# Rattus norvegicus RNA-binding protein Nova-1 (Nova1) [Q80WA4]

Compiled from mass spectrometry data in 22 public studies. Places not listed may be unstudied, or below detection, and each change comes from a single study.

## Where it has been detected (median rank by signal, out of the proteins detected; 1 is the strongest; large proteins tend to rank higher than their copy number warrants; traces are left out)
- spinal dorsal horn: rank 570 of 1700 (1 study)
- cerebellum molecular layer: rank 1000 of 5100 (1 study)
- cerebellar white matter: rank 1200 of 4900 (1 study)
- spinal cord: rank 1700 of 5500 (4 studies, 1000 to 3900)
- medial amygdala: rank 1500 of 4500 (1 study)
- lateral septum: rank 1600 of 3800 (1 study)
- INS-1 832/13 cells: rank 1500 of 3200 (1 study)
- nucleus accumbens: rank 2100 of 5900 (2 studies, 1900 to 2300)
- visual cortex: rank 1300 of 1900 (1 study)
- hippocampus: rank 2400 of 6800 (4 studies, 1700 to 3400)
- medial prefrontal cortex: rank 2200 of 4500 (1 study)
- brain: rank 2200 of 3500 (3 studies, 1500 to 3400)
- trigeminal ganglion: rank 3000 of 4800 (1 study)
- frontal cortex: rank 3500 of 5800 (2 studies, 3300 to 3800)